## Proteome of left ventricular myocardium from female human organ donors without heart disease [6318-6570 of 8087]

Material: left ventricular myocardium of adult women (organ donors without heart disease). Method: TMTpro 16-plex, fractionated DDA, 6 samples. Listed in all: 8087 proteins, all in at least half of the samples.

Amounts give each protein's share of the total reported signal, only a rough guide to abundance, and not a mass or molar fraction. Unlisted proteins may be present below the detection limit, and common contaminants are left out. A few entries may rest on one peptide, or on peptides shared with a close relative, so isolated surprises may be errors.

{"rank": 6318, "gene": "WDR70", "accession": "Q9NW82", "amount (ppm)": 2.6, "seen in": "6/6"}
{"rank": 6319, "gene": "GATAD2A", "accession": "Q86YP4", "amount (ppm)": 2.6, "seen in": "6/6"}
{"rank": 6320, "gene": "CUX1", "accession": "CUX1", "amount (ppm)": 2.6, "seen in": "6/6"}
{"rank": 6321, "gene": "CDKN2AIPNL", "accession": "Q96HQ2", "amount (ppm)": 2.6, "seen in": "6/6"}
{"rank": 6322, "gene": "TTC13", "accession": "Q8NBP0", "amount (ppm)": 2.6, "seen in": "6/6"}
{"rank": 6323, "gene": "ITGAL", "accession": "P20701", "amount (ppm)": 2.6, "seen in": "6/6"}
{"rank": 6324, "gene": "KMT2D", "accession": "O14686", "amount (ppm)": 2.6, "seen in": "6/6"}
{"rank": 6325, "gene": "PDIA2", "accession": "Q13087", "amount (ppm)": 2.6, "seen in": "6/6"}
{"rank": 6326, "gene": "LARP1B", "accession": "Q659C4", "amount (ppm)": 2.6, "seen in": "6/6"}
{"rank": 6327, "gene": "THBS2", "accession": "P35442", "amount (ppm)": 2.6, "seen in": "6/6"}
{"rank": 6328, "gene": "TRPV2", "accession": "Q9Y5S1", "amount (ppm)": 2.6, "seen in": "6/6"}
{"rank": 6329, "gene": "MARCO", "accession": "Q9UEW3", "amount (ppm)": 2.6, "seen in": "6/6"}
{"rank": 6330, "gene": "PUSL1", "accession": "Q8N0Z8", "amount (ppm)": 2.6, "seen in": "6/6"}
{"rank": 6331, "gene": "ADGRL4", "accession": "Q9HBW9", "amount (ppm)": 2.6, "seen in": "6/6"}
{"rank": 6332, "gene": "KRT18", "accession": "P05783", "amount (ppm)": 2.6, "seen in": "6/6"}
{"rank": 6333, "gene": "EXOC6", "accession": "Q8TAG9", "amount (ppm)": 2.6, "seen in": "6/6"}
{"rank": 6334, "gene": "EP400", "accession": "Q96L91", "amount (ppm)": 2.6, "seen in": "6/6"}
{"rank": 6335, "gene": "MTMR2", "accession": "Q13614", "amount (ppm)": 2.6, "seen in": "6/6"}
{"rank": 6336, "gene": "DHPS", "accession": "P49366", "amount (ppm)": 2.5, "seen in": "6/6"}
{"rank": 6337, "gene": "TMEM51", "accession": "Q9NW97", "amount (ppm)": 2.5, "seen in": "6/6"}
{"rank": 6338, "gene": "YIPF6", "accession": "Q96EC8", "amount (ppm)": 2.5, "seen in": "6/6"}
{"rank": 6339, "gene": "RNASE2", "accession": "P10153", "amount (ppm)": 2.5, "seen in": "6/6"}
{"rank": 6340, "gene": "CDK14", "accession": "O94921", "amount (ppm)": 2.5, "seen in": "6/6"}
{"rank": 6341, "gene": "ZCCHC24", "accession": "Q8N2G6", "amount (ppm)": 2.5, "seen in": "6/6"}
{"rank": 6342, "gene": "NGDN", "accession": "Q8NEJ9", "amount (ppm)": 2.5, "seen in": "6/6"}
{"rank": 6343, "gene": "DCUN1D3", "accession": "Q8IWE4", "amount (ppm)": 2.5, "seen in": "6/6"}
{"rank": 6344, "gene": "RAB3IL1", "accession": "Q8TBN0", "amount (ppm)": 2.5, "seen in": "6/6"}
{"rank": 6345, "gene": "RRP7A", "accession": "Q9Y3A4", "amount (ppm)": 2.5, "seen in": "6/6"}
{"rank": 6346, "gene": "PRPF18", "accession": "Q99633", "amount (ppm)": 2.5, "seen in": "6/6"}
{"rank": 6347, "gene": "CRLS1", "accession": "Q9UJA2", "amount (ppm)": 2.5, "seen in": "6/6"}
{"rank": 6348, "gene": "ANKRD39", "accession": "Q53RE8", "amount (ppm)": 2.5, "seen in": "6/6"}
{"rank": 6349, "gene": "STX10", "accession": "O60499", "amount (ppm)": 2.5, "seen in": "6/6"}
{"rank": 6350, "gene": "TUSC2", "accession": "O75896", "amount (ppm)": 2.5, "seen in": "6/6"}
{"rank": 6351, "gene": "SFSWAP", "accession": "Q12872", "amount (ppm)": 2.5, "seen in": "6/6"}
{"rank": 6352, "gene": "C1orf43", "accession": "Q9BWL3", "amount (ppm)": 2.5, "seen in": "6/6"}
{"rank": 6353, "gene": "EXOSC4", "accession": "Q9NPD3", "amount (ppm)": 2.5, "seen in": "6/6"}
{"rank": 6354, "gene": "ADGRF5", "accession": "Q8IZF2", "amount (ppm)": 2.5, "seen in": "6/6"}
{"rank": 6355, "gene": "C2orf49", "accession": "Q9BVC5", "amount (ppm)": 2.5, "seen in": "6/6"}
{"rank": 6356, "gene": "POMT2", "accession": "Q9UKY4", "amount (ppm)": 2.5, "seen in": "6/6"}
{"rank": 6357, "gene": "RBM27", "accession": "Q9P2N5", "amount (ppm)": 2.5, "seen in": "6/6"}
{"rank": 6358, "gene": "UTP20", "accession": "O75691", "amount (ppm)": 2.5, "seen in": "6/6"}
{"rank": 6359, "gene": "TIA1", "accession": "P31483", "amount (ppm)": 2.5, "seen in": "6/6"}
{"rank": 6360, "gene": "KAT7", "accession": "O95251", "amount (ppm)": 2.5, "seen in": "6/6"}
{"rank": 6361, "gene": "DHX37", "accession": "Q8IY37", "amount (ppm)": 2.5, "seen in": "6/6"}
{"rank": 6362, "gene": "S100P", "accession": "P25815", "amount (ppm)": 2.5, "seen in": "6/6"}
{"rank": 6363, "gene": "MTMR10", "accession": "Q9NXD2", "amount (ppm)": 2.5, "seen in": "6/6"}
{"rank": 6364, "gene": "AFTPH", "accession": "Q6ULP2", "amount (ppm)": 2.5, "seen in": "6/6"}
{"rank": 6365, "gene": "TOGARAM2", "accession": "Q6ZUX3", "amount (ppm)": 2.5, "seen in": "5/6"}
{"rank": 6366, "gene": "TTPAL", "accession": "Q9BTX7", "amount (ppm)": 2.5, "seen in": "6/6"}
{"rank": 6367, "gene": "SYTL4", "accession": "Q96C24", "amount (ppm)": 2.5, "seen in": "6/6"}
{"rank": 6368, "gene": "BTBD1", "accession": "Q9H0C5", "amount (ppm)": 2.5, "seen in": "6/6"}
{"rank": 6369, "gene": "RHBDD2", "accession": "Q6NTF9", "amount (ppm)": 2.5, "seen in": "6/6"}
{"rank": 6370, "gene": "ROBO1", "accession": "Q9Y6N7", "amount (ppm)": 2.5, "seen in": "6/6"}
{"rank": 6371, "gene": "CCDC150", "accession": "Q8NCX0", "amount (ppm)": 2.5, "seen in": "6/6"}
{"rank": 6372, "gene": "IGLV4-60", "accession": "A0A075B6I1", "amount (ppm)": 2.5, "seen in": "6/6"}
{"rank": 6373, "gene": "NKRF", "accession": "O15226", "amount (ppm)": 2.5, "seen in": "6/6"}
{"rank": 6374, "gene": "MINDY3", "accession": "Q9H8M7", "amount (ppm)": 2.5, "seen in": "6/6"}
{"rank": 6375, "gene": "HID1", "accession": "Q8IV36", "amount (ppm)": 2.5, "seen in": "6/6"}
{"rank": 6376, "gene": "GPR22", "accession": "Q99680", "amount (ppm)": 2.5, "seen in": "6/6"}
{"rank": 6377, "gene": "ANAPC1", "accession": "Q9H1A4", "amount (ppm)": 2.5, "seen in": "6/6"}
{"rank": 6378, "gene": "RNF34", "accession": "Q969K3", "amount (ppm)": 2.5, "seen in": "6/6"}
{"rank": 6379, "gene": "SHPK", "accession": "Q9UHJ6", "amount (ppm)": 2.4, "seen in": "6/6"}
{"rank": 6380, "gene": "METTL2B", "accession": "Q6P1Q9", "amount (ppm)": 2.4, "seen in": "6/6"}
{"rank": 6381, "gene": "CAMK2A", "accession": "Q9UQM7", "amount (ppm)": 2.4, "seen in": "6/6"}
{"rank": 6382, "gene": "WDR45", "accession": "Q9Y484", "amount (ppm)": 2.4, "seen in": "6/6"}
{"rank": 6383, "gene": "SLU7", "accession": "O95391", "amount (ppm)": 2.4, "seen in": "6/6"}
{"rank": 6384, "gene": "PSMG1", "accession": "O95456", "amount (ppm)": 2.4, "seen in": "6/6"}
{"rank": 6385, "gene": "PMF1", "accession": "Q6P1K2", "amount (ppm)": 2.4, "seen in": "6/6"}
{"rank": 6386, "gene": "SLC29A2", "accession": "Q14542", "amount (ppm)": 2.4, "seen in": "6/6"}
{"rank": 6387, "gene": "SLC39A7", "accession": "Q92504", "amount (ppm)": 2.4, "seen in": "6/6"}
{"rank": 6388, "gene": "ULK1", "accession": "O75385", "amount (ppm)": 2.4, "seen in": "6/6"}
{"rank": 6389, "gene": "SNAP47", "accession": "Q5SQN1", "amount (ppm)": 2.4, "seen in": "6/6"}
{"rank": 6390, "gene": "SNRNP25", "accession": "Q9BV90", "amount (ppm)": 2.4, "seen in": "6/6"}
{"rank": 6391, "gene": "CCT6B", "accession": "Q92526", "amount (ppm)": 2.4, "seen in": "6/6"}
{"rank": 6392, "gene": "RNF115", "accession": "Q9Y4L5", "amount (ppm)": 2.4, "seen in": "6/6"}
{"rank": 6393, "gene": "ING4", "accession": "Q9UNL4", "amount (ppm)": 2.4, "seen in": "6/6"}
{"rank": 6394, "gene": "EIF1AD", "accession": "Q8N9N8", "amount (ppm)": 2.4, "seen in": "6/6"}
{"rank": 6395, "gene": "C2orf76", "accession": "Q3KRA6", "amount (ppm)": 2.4, "seen in": "6/6"}
{"rank": 6396, "gene": "DOCK8", "accession": "Q8NF50", "amount (ppm)": 2.4, "seen in": "6/6"}
{"rank": 6397, "gene": "GXYLT1", "accession": "Q4G148", "amount (ppm)": 2.4, "seen in": "6/6"}
{"rank": 6398, "gene": "TGFBR3", "accession": "Q03167", "amount (ppm)": 2.4, "seen in": "6/6"}
{"rank": 6399, "gene": "AP1AR", "accession": "Q63HQ0", "amount (ppm)": 2.4, "seen in": "6/6"}
{"rank": 6400, "gene": "LDAH", "accession": "Q9H6V9", "amount (ppm)": 2.4, "seen in": "6/6"}
{"rank": 6401, "gene": "NFYA", "accession": "P23511", "amount (ppm)": 2.4, "seen in": "6/6"}
{"rank": 6402, "gene": "NEU3", "accession": "Q9UQ49", "amount (ppm)": 2.4, "seen in": "6/6"}
{"rank": 6403, "gene": "ZFP36", "accession": "P26651", "amount (ppm)": 2.4, "seen in": "6/6"}
{"rank": 6404, "gene": "NEMP1", "accession": "O14524", "amount (ppm)": 2.4, "seen in": "6/6"}
{"rank": 6405, "gene": "TSPAN6", "accession": "O43657", "amount (ppm)": 2.4, "seen in": "6/6"}
{"rank": 6406, "gene": "JAG1", "accession": "P78504", "amount (ppm)": 2.4, "seen in": "6/6"}
{"rank": 6407, "gene": "EP300", "accession": "Q09472", "amount (ppm)": 2.4, "seen in": "6/6"}
{"rank": 6408, "gene": "IRAG1", "accession": "Q9Y6F6", "amount (ppm)": 2.4, "seen in": "6/6"}
{"rank": 6409, "gene": "AVIL", "accession": "O75366", "amount (ppm)": 2.4, "seen in": "6/6"}
{"rank": 6410, "gene": "ELOVL1", "accession": "Q9BW60", "amount (ppm)": 2.4, "seen in": "6/6"}
{"rank": 6411, "gene": "TRMT1", "accession": "Q9NXH9", "amount (ppm)": 2.4, "seen in": "6/6"}
{"rank": 6412, "gene": "PKD2", "accession": "Q13563", "amount (ppm)": 2.4, "seen in": "6/6"}
{"rank": 6413, "gene": "FAM50A", "accession": "Q14320", "amount (ppm)": 2.4, "seen in": "6/6"}
{"rank": 6414, "gene": "MAP7", "accession": "Q14244", "amount (ppm)": 2.4, "seen in": "6/6"}
{"rank": 6415, "gene": "RC3H2", "accession": "Q9HBD1", "amount (ppm)": 2.4, "seen in": "6/6"}
{"rank": 6416, "gene": "C8orf33", "accession": "Q9H7E9", "amount (ppm)": 2.4, "seen in": "6/6"}
{"rank": 6417, "gene": "SCG2", "accession": "P13521", "amount (ppm)": 2.4, "seen in": "6/6"}
{"rank": 6418, "gene": "PHF1", "accession": "O43189", "amount (ppm)": 2.4, "seen in": "6/6"}
{"rank": 6419, "gene": "LRRC7", "accession": "Q96NW7", "amount (ppm)": 2.4, "seen in": "6/6"}
{"rank": 6420, "gene": "VMP1", "accession": "Q96GC9", "amount (ppm)": 2.4, "seen in": "6/6"}
{"rank": 6421, "gene": "HEATR3", "accession": "Q7Z4Q2", "amount (ppm)": 2.4, "seen in": "6/6"}
{"rank": 6422, "gene": "IMUP", "accession": "Q9GZP8", "amount (ppm)": 2.3, "seen in": "6/6"}
{"rank": 6423, "gene": "IGHV6-1", "accession": "A0A0B4J1U7", "amount (ppm)": 2.3, "seen in": "6/6"}
{"rank": 6424, "gene": "CDC26", "accession": "Q8NHZ8", "amount (ppm)": 2.3, "seen in": "6/6"}
{"rank": 6425, "gene": "PIP5K1A", "accession": "Q99755", "amount (ppm)": 2.3, "seen in": "6/6"}
{"rank": 6426, "gene": "HSP90AB4P", "accession": "Q58FF6", "amount (ppm)": 2.3, "seen in": "6/6"}
{"rank": 6427, "gene": "EPB41L5", "accession": "Q9HCM4", "amount (ppm)": 2.3, "seen in": "6/6"}
{"rank": 6428, "gene": "MED20", "accession": "Q9H944", "amount (ppm)": 2.3, "seen in": "6/6"}
{"rank": 6429, "gene": "SEMA3B", "accession": "Q13214", "amount (ppm)": 2.3, "seen in": "6/6"}
{"rank": 6430, "gene": "SMARCD1", "accession": "Q96GM5", "amount (ppm)": 2.3, "seen in": "6/6"}
{"rank": 6431, "gene": "ARF1", "accession": "P84077", "amount (ppm)": 2.3, "seen in": "6/6"}
{"rank": 6432, "gene": "SMG5", "accession": "Q9UPR3", "amount (ppm)": 2.3, "seen in": "6/6"}
{"rank": 6433, "gene": "CASZ1", "accession": "Q86V15", "amount (ppm)": 2.3, "seen in": "6/6"}
{"rank": 6434, "gene": "PDCD2L", "accession": "Q9BRP1", "amount (ppm)": 2.3, "seen in": "6/6"}
{"rank": 6435, "gene": "AGAP1", "accession": "Q9UPQ3", "amount (ppm)": 2.3, "seen in": "6/6"}
{"rank": 6436, "gene": "BRAF", "accession": "P15056", "amount (ppm)": 2.3, "seen in": "6/6"}
{"rank": 6437, "gene": "BCL7B", "accession": "Q9BQE9", "amount (ppm)": 2.3, "seen in": "6/6"}
{"rank": 6438, "gene": "CAPN5", "accession": "O15484", "amount (ppm)": 2.3, "seen in": "6/6"}
{"rank": 6439, "gene": "FOXJ3", "accession": "Q9UPW0", "amount (ppm)": 2.3, "seen in": "6/6"}
{"rank": 6440, "gene": "METTL15", "accession": "A6NJ78", "amount (ppm)": 2.3, "seen in": "6/6"}
{"rank": 6441, "gene": "ZNF579", "accession": "Q8NAF0", "amount (ppm)": 2.3, "seen in": "6/6"}
{"rank": 6442, "gene": "NFATC1", "accession": "O95644", "amount (ppm)": 2.3, "seen in": "6/6"}
{"rank": 6443, "gene": "TXNRD3", "accession": "Q86VQ6", "amount (ppm)": 2.3, "seen in": "6/6"}
{"rank": 6444, "gene": "ACSL6", "accession": "Q9UKU0", "amount (ppm)": 2.3, "seen in": "6/6"}
{"rank": 6445, "gene": "SLC31A1", "accession": "O15431", "amount (ppm)": 2.3, "seen in": "6/6"}
{"rank": 6446, "gene": "PUM3", "accession": "Q15397", "amount (ppm)": 2.3, "seen in": "6/6"}
{"rank": 6447, "gene": "CBX7", "accession": "O95931", "amount (ppm)": 2.3, "seen in": "6/6"}
{"rank": 6448, "gene": "PANK1", "accession": "Q8TE04", "amount (ppm)": 2.3, "seen in": "6/6"}
{"rank": 6449, "gene": "SMARCD2", "accession": "Q92925", "amount (ppm)": 2.3, "seen in": "6/6"}
{"rank": 6450, "gene": "CAAP1", "accession": "Q9H8G2", "amount (ppm)": 2.3, "seen in": "6/6"}
{"rank": 6451, "gene": "CGNL1", "accession": "Q0VF96", "amount (ppm)": 2.3, "seen in": "6/6"}
{"rank": 6452, "gene": "HACL1", "accession": "Q9UJ83", "amount (ppm)": 2.3, "seen in": "6/6"}
{"rank": 6453, "gene": "IMP4", "accession": "Q96G21", "amount (ppm)": 2.3, "seen in": "6/6"}
{"rank": 6454, "gene": "TAF12", "accession": "Q16514", "amount (ppm)": 2.3, "seen in": "6/6"}
{"rank": 6455, "gene": "CCL14", "accession": "Q16627", "amount (ppm)": 2.3, "seen in": "6/6"}
{"rank": 6456, "gene": "LUC7L", "accession": "Q9NQ29", "amount (ppm)": 2.3, "seen in": "6/6"}
{"rank": 6457, "gene": "TLR3", "accession": "O15455", "amount (ppm)": 2.3, "seen in": "6/6"}
{"rank": 6458, "gene": "OGFRL1", "accession": "Q5TC84", "amount (ppm)": 2.3, "seen in": "6/6"}
{"rank": 6459, "gene": "NFYB", "accession": "P25208", "amount (ppm)": 2.3, "seen in": "6/6"}
{"rank": 6460, "gene": "MAP3K3", "accession": "Q99759", "amount (ppm)": 2.3, "seen in": "6/6"}
{"rank": 6461, "gene": "C3orf86", "accession": "C3orf86", "amount (ppm)": 2.3, "seen in": "6/6"}
{"rank": 6462, "gene": "ANAPC5", "accession": "Q9UJX4", "amount (ppm)": 2.3, "seen in": "6/6"}
{"rank": 6463, "gene": "JMJD4", "accession": "Q9H9V9", "amount (ppm)": 2.3, "seen in": "6/6"}
{"rank": 6464, "gene": "IFT122", "accession": "Q9HBG6", "amount (ppm)": 2.3, "seen in": "6/6"}
{"rank": 6465, "gene": "ESRRA", "accession": "P11474", "amount (ppm)": 2.3, "seen in": "6/6"}
{"rank": 6466, "gene": "CEP131", "accession": "Q9UPN4", "amount (ppm)": 2.3, "seen in": "6/6"}
{"rank": 6467, "gene": "MFSD8", "accession": "Q8NHS3", "amount (ppm)": 2.3, "seen in": "6/6"}
{"rank": 6468, "gene": "PTGES", "accession": "O14684", "amount (ppm)": 2.3, "seen in": "6/6"}
{"rank": 6469, "gene": "SFT2D2", "accession": "O95562", "amount (ppm)": 2.2, "seen in": "6/6"}
{"rank": 6470, "gene": "ASB11", "accession": "Q8WXH4", "amount (ppm)": 2.2, "seen in": "6/6"}
{"rank": 6471, "gene": "DCAF5", "accession": "Q96JK2", "amount (ppm)": 2.2, "seen in": "6/6"}
{"rank": 6472, "gene": "PTPDC1", "accession": "A2A3K4", "amount (ppm)": 2.2, "seen in": "6/6"}
{"rank": 6473, "gene": "OSBPL6", "accession": "Q9BZF3", "amount (ppm)": 2.2, "seen in": "6/6"}
{"rank": 6474, "gene": "SLC25A15", "accession": "Q9Y619", "amount (ppm)": 2.2, "seen in": "6/6"}
{"rank": 6475, "gene": "NUP37", "accession": "Q8NFH4", "amount (ppm)": 2.2, "seen in": "6/6"}
{"rank": 6476, "gene": "ELF1", "accession": "P32519", "amount (ppm)": 2.2, "seen in": "6/6"}
{"rank": 6477, "gene": "CEP44", "accession": "Q9C0F1", "amount (ppm)": 2.2, "seen in": "6/6"}
{"rank": 6478, "gene": "KLHDC8B", "accession": "Q8IXV7", "amount (ppm)": 2.2, "seen in": "6/6"}
{"rank": 6479, "gene": "GK", "accession": "P32189", "amount (ppm)": 2.2, "seen in": "6/6"}
{"rank": 6480, "gene": "PANX1", "accession": "Q96RD7", "amount (ppm)": 2.2, "seen in": "6/6"}
{"rank": 6481, "gene": "ADCYAP1R1", "accession": "P41586", "amount (ppm)": 2.2, "seen in": "6/6"}
{"rank": 6482, "gene": "SRGAP1", "accession": "Q7Z6B7", "amount (ppm)": 2.2, "seen in": "6/6"}
{"rank": 6483, "gene": "TEAD3", "accession": "Q99594", "amount (ppm)": 2.2, "seen in": "6/6"}
{"rank": 6484, "gene": "SPRY1", "accession": "O43609", "amount (ppm)": 2.2, "seen in": "6/6"}
{"rank": 6485, "gene": "DEPTOR", "accession": "Q8TB45", "amount (ppm)": 2.2, "seen in": "6/6"}
{"rank": 6486, "gene": "PBX1", "accession": "P40424", "amount (ppm)": 2.2, "seen in": "6/6"}
{"rank": 6487, "gene": "NBDY", "accession": "A0A0U1RRE5", "amount (ppm)": 2.2, "seen in": "6/6"}
{"rank": 6488, "gene": "CCNT1", "accession": "O60563", "amount (ppm)": 2.2, "seen in": "6/6"}
{"rank": 6489, "gene": "MAD2L1BP", "accession": "Q15013", "amount (ppm)": 2.2, "seen in": "6/6"}
{"rank": 6490, "gene": "TSPAN4", "accession": "O14817", "amount (ppm)": 2.2, "seen in": "6/6"}
{"rank": 6491, "gene": "PTCD2", "accession": "Q8WV60", "amount (ppm)": 2.2, "seen in": "6/6"}
{"rank": 6492, "gene": "MT3", "accession": "P25713", "amount (ppm)": 2.2, "seen in": "6/6"}
{"rank": 6493, "gene": "TRAK2", "accession": "O60296", "amount (ppm)": 2.2, "seen in": "6/6"}
{"rank": 6494, "gene": "DUSP26", "accession": "Q9BV47", "amount (ppm)": 2.2, "seen in": "6/6"}
{"rank": 6495, "gene": "KHDC4", "accession": "Q7Z7F0", "amount (ppm)": 2.2, "seen in": "6/6"}
{"rank": 6496, "gene": "UNC13B", "accession": "O14795", "amount (ppm)": 2.2, "seen in": "6/6"}
{"rank": 6497, "gene": "PROX1", "accession": "Q92786", "amount (ppm)": 2.2, "seen in": "6/6"}
{"rank": 6498, "gene": "SYNGR1", "accession": "O43759", "amount (ppm)": 2.2, "seen in": "6/6"}
{"rank": 6499, "gene": "SCN2B", "accession": "O60939", "amount (ppm)": 2.2, "seen in": "6/6"}
{"rank": 6500, "gene": "MAN2A1", "accession": "Q16706", "amount (ppm)": 2.2, "seen in": "6/6"}
{"rank": 6501, "gene": "SHROOM3", "accession": "Q8TF72", "amount (ppm)": 2.2, "seen in": "6/6"}
{"rank": 6502, "gene": "LATS1", "accession": "O95835", "amount (ppm)": 2.2, "seen in": "6/6"}
{"rank": 6503, "gene": "RB1", "accession": "P06400", "amount (ppm)": 2.2, "seen in": "6/6"}
{"rank": 6504, "gene": "TREX1", "accession": "Q9NSU2", "amount (ppm)": 2.2, "seen in": "6/6"}
{"rank": 6505, "gene": "DAGLB", "accession": "Q8NCG7", "amount (ppm)": 2.2, "seen in": "6/6"}
{"rank": 6506, "gene": "USP48", "accession": "Q86UV5", "amount (ppm)": 2.2, "seen in": "6/6"}
{"rank": 6507, "gene": "MCM3AP", "accession": "O60318", "amount (ppm)": 2.2, "seen in": "6/6"}
{"rank": 6508, "gene": "TRIM13", "accession": "O60858", "amount (ppm)": 2.2, "seen in": "6/6"}
{"rank": 6509, "gene": "CNNM4", "accession": "Q6P4Q7", "amount (ppm)": 2.2, "seen in": "6/6"}
{"rank": 6510, "gene": "BLOC1S6", "accession": "Q9UL45", "amount (ppm)": 2.2, "seen in": "6/6"}
{"rank": 6511, "gene": "RBM33", "accession": "Q96EV2", "amount (ppm)": 2.2, "seen in": "6/6"}
{"rank": 6512, "gene": "DYNC2I1", "accession": "Q8WVS4", "amount (ppm)": 2.2, "seen in": "6/6"}
{"rank": 6513, "gene": "KCT2", "accession": "Q8NC54", "amount (ppm)": 2.2, "seen in": "6/6"}
{"rank": 6514, "gene": "SAAL1", "accession": "Q96ER3", "amount (ppm)": 2.2, "seen in": "6/6"}
{"rank": 6515, "gene": "PEX12", "accession": "O00623", "amount (ppm)": 2.2, "seen in": "6/6"}
{"rank": 6516, "gene": "CDC40", "accession": "O60508", "amount (ppm)": 2.2, "seen in": "6/6"}
{"rank": 6517, "gene": "ACTR5", "accession": "Q9H9F9", "amount (ppm)": 2.2, "seen in": "6/6"}
{"rank": 6518, "gene": "TRIM38", "accession": "O00635", "amount (ppm)": 2.2, "seen in": "6/6"}
{"rank": 6519, "gene": "TYW3", "accession": "Q6IPR3", "amount (ppm)": 2.2, "seen in": "6/6"}
{"rank": 6520, "gene": "FHOD1", "accession": "Q9Y613", "amount (ppm)": 2.2, "seen in": "6/6"}
{"rank": 6521, "gene": "BAIAP2L1", "accession": "Q9UHR4", "amount (ppm)": 2.1, "seen in": "6/6"}
{"rank": 6522, "gene": "DDX27", "accession": "Q96GQ7", "amount (ppm)": 2.1, "seen in": "6/6"}
{"rank": 6523, "gene": "ARFGEF3", "accession": "Q5TH69", "amount (ppm)": 2.1, "seen in": "6/6"}
{"rank": 6524, "gene": "GEMIN8", "accession": "Q9NWZ8", "amount (ppm)": 2.1, "seen in": "6/6"}
{"rank": 6525, "gene": "PDE8A", "accession": "O60658", "amount (ppm)": 2.1, "seen in": "6/6"}
{"rank": 6526, "gene": "SLC7A1", "accession": "P30825", "amount (ppm)": 2.1, "seen in": "6/6"}
{"rank": 6527, "gene": "WDTC1", "accession": "Q8N5D0", "amount (ppm)": 2.1, "seen in": "6/6"}
{"rank": 6528, "gene": "TCEAL1", "accession": "Q15170", "amount (ppm)": 2.1, "seen in": "6/6"}
{"rank": 6529, "gene": "GTF2B", "accession": "Q00403", "amount (ppm)": 2.1, "seen in": "6/6"}
{"rank": 6530, "gene": "CYHR1", "accession": "CYHR1", "amount (ppm)": 2.1, "seen in": "6/6"}
{"rank": 6531, "gene": "TUT1", "accession": "Q9H6E5", "amount (ppm)": 2.1, "seen in": "6/6"}
{"rank": 6532, "gene": "IGKV3-7", "accession": "A0A075B6H7", "amount (ppm)": 2.1, "seen in": "6/6"}
{"rank": 6533, "gene": "NKX2-5", "accession": "P52952", "amount (ppm)": 2.1, "seen in": "6/6"}
{"rank": 6534, "gene": "LRRC32", "accession": "Q14392", "amount (ppm)": 2.1, "seen in": "6/6"}
{"rank": 6535, "gene": "KIRREL1", "accession": "Q96J84", "amount (ppm)": 2.1, "seen in": "6/6"}
{"rank": 6536, "gene": "CDA", "accession": "P32320", "amount (ppm)": 2.1, "seen in": "6/6"}
{"rank": 6537, "gene": "MAN1B1", "accession": "Q9UKM7", "amount (ppm)": 2.1, "seen in": "6/6"}
{"rank": 6538, "gene": "MANBA", "accession": "O00462", "amount (ppm)": 2.1, "seen in": "6/6"}
{"rank": 6539, "gene": "PIAS2", "accession": "O75928", "amount (ppm)": 2.1, "seen in": "6/6"}
{"rank": 6540, "gene": "IGHV1-18", "accession": "A0A0C4DH31", "amount (ppm)": 2.1, "seen in": "6/6"}
{"rank": 6541, "gene": "LPIN2", "accession": "Q92539", "amount (ppm)": 2.1, "seen in": "6/6"}
{"rank": 6542, "gene": "MLXIP", "accession": "Q9HAP2", "amount (ppm)": 2.1, "seen in": "6/6"}
{"rank": 6543, "gene": "USP46", "accession": "P62068", "amount (ppm)": 2.1, "seen in": "6/6"}
{"rank": 6544, "gene": "JOSD2", "accession": "Q8TAC2", "amount (ppm)": 2.1, "seen in": "6/6"}
{"rank": 6545, "gene": "COL5A3", "accession": "P25940", "amount (ppm)": 2.1, "seen in": "6/6"}
{"rank": 6546, "gene": "ASB14", "accession": "A6NK59", "amount (ppm)": 2.1, "seen in": "6/6"}
{"rank": 6547, "gene": "CCDC102A", "accession": "Q96A19", "amount (ppm)": 2.1, "seen in": "6/6"}
{"rank": 6548, "gene": "ATP9A", "accession": "O75110", "amount (ppm)": 2.1, "seen in": "6/6"}
{"rank": 6549, "gene": "ABCC4", "accession": "O15439", "amount (ppm)": 2.1, "seen in": "6/6"}
{"rank": 6550, "gene": "LYST", "accession": "Q99698", "amount (ppm)": 2.1, "seen in": "6/6"}
{"rank": 6551, "gene": "SNX11", "accession": "Q9Y5W9", "amount (ppm)": 2.1, "seen in": "6/6"}
{"rank": 6552, "gene": "CIC", "accession": "Q96RK0", "amount (ppm)": 2.1, "seen in": "6/6"}
{"rank": 6553, "gene": "SRD5A3", "accession": "Q9H8P0", "amount (ppm)": 2.1, "seen in": "6/6"}
{"rank": 6554, "gene": "PCDH9", "accession": "Q9HC56", "amount (ppm)": 2.1, "seen in": "6/6"}
{"rank": 6555, "gene": "DEFA1", "accession": "P59665", "amount (ppm)": 2.1, "seen in": "6/6"}
{"rank": 6556, "gene": "IER3IP1", "accession": "Q9Y5U9", "amount (ppm)": 2.1, "seen in": "6/6"}
{"rank": 6557, "gene": "BORCS8", "accession": "Q96FH0", "amount (ppm)": 2.1, "seen in": "6/6"}
{"rank": 6558, "gene": "RANBP9", "accession": "Q96S59", "amount (ppm)": 2.1, "seen in": "6/6"}
{"rank": 6559, "gene": "ZFP57", "accession": "Q9NU63", "amount (ppm)": 2.1, "seen in": "6/6"}
{"rank": 6560, "gene": "CD163L1", "accession": "Q9NR16", "amount (ppm)": 2.1, "seen in": "6/6"}
{"rank": 6561, "gene": "KIFAP3", "accession": "Q92845", "amount (ppm)": 2.1, "seen in": "6/6"}
{"rank": 6562, "gene": "SVIP", "accession": "Q8NHG7", "amount (ppm)": 2.1, "seen in": "6/6"}
{"rank": 6563, "gene": "FAM168A", "accession": "Q92567", "amount (ppm)": 2.1, "seen in": "6/6"}
{"rank": 6564, "gene": "FAM219A", "accession": "Q8IW50", "amount (ppm)": 2.1, "seen in": "6/6"}
{"rank": 6565, "gene": "NTN1", "accession": "O95631", "amount (ppm)": 2.1, "seen in": "6/6"}
{"rank": 6566, "gene": "FIBIN", "accession": "Q8TAL6", "amount (ppm)": 2.1, "seen in": "6/6"}
{"rank": 6567, "gene": "ERCC1", "accession": "P07992", "amount (ppm)": 2, "seen in": "6/6"}
{"rank": 6568, "gene": "HMCN2", "accession": "Q8NDA2", "amount (ppm)": 2, "seen in": "6/6"}
{"rank": 6569, "gene": "NACC2", "accession": "Q96BF6", "amount (ppm)": 2, "seen in": "6/6"}
{"rank": 6570, "gene": "BRD8", "accession": "Q9H0E9", "amount (ppm)": 2, "seen in": "6/6"}